## Arabidopsis thaliana At2g34250 AT2G34250 protein

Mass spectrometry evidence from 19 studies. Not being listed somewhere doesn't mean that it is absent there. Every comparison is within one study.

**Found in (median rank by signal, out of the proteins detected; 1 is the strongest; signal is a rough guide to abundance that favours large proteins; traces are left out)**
- dry seed; rank 400 of 2800 (1 study)
- seed; rank 250 of 1000 (1 study)
- seedling; rank 1100 of 4300 (5 studies, 880 to 2800)
- whole plant; rank 1100 of 4500 (4 studies, 910 to 3400)
- leaf; rank 1100 of 2600 (4 studies, 730 to 1700)

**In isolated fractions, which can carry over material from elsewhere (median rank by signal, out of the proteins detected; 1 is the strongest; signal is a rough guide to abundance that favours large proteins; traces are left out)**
- seed, polysomes; rank 190 of 5300 (1 study)
- inflorescence, nuclei-enriched extract; rank 200 of 3200 (1 study)
- seed, monosomes; rank 580 of 6300 (1 study)
- leaf, membranes; rank 380 of 1500 (1 study)

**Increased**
- var1-1 mutant vs wild type, under cold stress at 12 °C [whole Arabidopsis thaliana plants]: 1.7× (n=3)

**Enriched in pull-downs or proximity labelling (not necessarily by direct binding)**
- AtMC3-GFP pull-down vs wild-type (no GFP) pull-down, both well-watered [anti-GFP pull-downs from 3-week-old Arabidopsis thaliana plants]: 4× (n=4)

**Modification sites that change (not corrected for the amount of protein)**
- K393 ubiquitination (K-ε-GG) (AT2G34250): dexamethasone (10 µM, 6 h, VND7 induction) vs mock, in VND7-VP16-GR line [10-day-old Arabidopsis thaliana seedlings]: 3.2× higher (n=4)
- K396 ubiquitination (K-ε-GG) (AT2G34250): dexamethasone (10 µM, 6 h, VND7 induction) vs mock, in VND7-VP16-GR line [10-day-old Arabidopsis thaliana seedlings]: 1.7× higher (n=4)
- K412 ubiquitination (K-ε-GG) (AT2G34250): dexamethasone (10 µM, 6 h, VND7 induction) vs mock, in VND7-VP16-GR line [10-day-old Arabidopsis thaliana seedlings]: 1.6× higher (n=4)